A0A0D9RI07 – Annexin, Chlorocebus sabaeus

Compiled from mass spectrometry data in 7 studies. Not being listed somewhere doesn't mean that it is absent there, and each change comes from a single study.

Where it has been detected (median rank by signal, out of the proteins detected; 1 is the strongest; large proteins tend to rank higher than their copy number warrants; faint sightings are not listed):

- Vero E6 cells (Chlorocebus sabaeus with Severe acute respiratory syndrome coronavirus 2); #16 of 2900 (6 studies, 4 to 3100)
- COS-7 cells; #31 of 7900 (1 study)
- Vero E6 cells; #1900 of 5100 (2 studies, 210 to 3600)